Title: Possible glycosyl hydrolase (Rv1096) in Mycobacterium tuberculosis

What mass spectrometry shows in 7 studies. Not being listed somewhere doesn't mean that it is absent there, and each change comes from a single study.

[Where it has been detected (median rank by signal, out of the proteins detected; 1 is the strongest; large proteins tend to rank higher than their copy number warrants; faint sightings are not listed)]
cultured cells [#790 of 2200 (6 studies, 330 to 1400)]

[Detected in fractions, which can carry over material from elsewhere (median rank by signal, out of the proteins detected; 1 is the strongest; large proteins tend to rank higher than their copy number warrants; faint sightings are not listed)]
cultured cells, culture medium [#50 of 730 (1 study)]

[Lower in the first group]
DETA/NO (20 h) vs untreated [Mycobacterium tuberculosis H37Rv cultured in Middlebrook 7H9 broth]: 2.1× (n=3)
acid stress pH 4.5 vs pH 6.5 [cell lysate of Mycobacterium tuberculosis clinical isolate S169 cultures]: 1.6× (n=3)